PLEOSDRAFT_1069900 (RRM domain-containing protein), Pleurotus ostreatus

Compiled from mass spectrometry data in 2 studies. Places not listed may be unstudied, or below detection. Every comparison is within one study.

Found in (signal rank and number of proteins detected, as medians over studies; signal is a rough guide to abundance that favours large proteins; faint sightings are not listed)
cultured cells	no. 760 of 3900 (1 study)

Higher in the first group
Pleurotus ostreatus mycelium grown in submerged culture; xylose only vs glucose only as carbon source: 5.5-fold (n=2)
Pleurotus ostreatus mycelium grown in submerged culture; 70% glucose/30% xylose vs glucose only as carbon source: 2.3-fold (n=2)
Pleurotus ostreatus mycelium grown in submerged culture; 30% glucose/70% xylose vs glucose only as carbon source: 3.4-fold (n=2)